Title: Toxoplasma gondii TGGT1_247550 (Heat shock protein HSP60)

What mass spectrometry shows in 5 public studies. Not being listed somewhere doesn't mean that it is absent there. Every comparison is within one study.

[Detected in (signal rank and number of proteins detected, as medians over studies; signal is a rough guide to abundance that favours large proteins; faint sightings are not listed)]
• tachyzoites  rank 56 of 4400 (3 studies, 25 to 56)
• cultured cells  rank 61 of 2600 (1 study)

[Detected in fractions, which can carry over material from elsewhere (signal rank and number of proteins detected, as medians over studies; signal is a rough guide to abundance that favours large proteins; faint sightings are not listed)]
• tachyzoites, vesicle-depleted supernatant  rank 60 of 510 (1 study)
• tachyzoites, secreted proteins  rank 130 of 610 (1 study)